Akkermansia muciniphila Amuc_0987 (Uncharacterized protein)

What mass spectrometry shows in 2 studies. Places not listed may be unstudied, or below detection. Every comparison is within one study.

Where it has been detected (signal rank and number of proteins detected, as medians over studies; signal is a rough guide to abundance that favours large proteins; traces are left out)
- cultured cells: rank 870 of 1500 (1 study)

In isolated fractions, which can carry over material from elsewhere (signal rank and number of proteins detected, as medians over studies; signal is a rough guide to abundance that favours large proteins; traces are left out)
- cultured cells, EV-free supernatant: rank 260 of 1000 (1 study)

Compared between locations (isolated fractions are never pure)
- extracellular vesicles vs EV-free supernatant [secreted fractions of Akkermansia muciniphila culture medium]: quantified only in EV-free supernatant (n=3)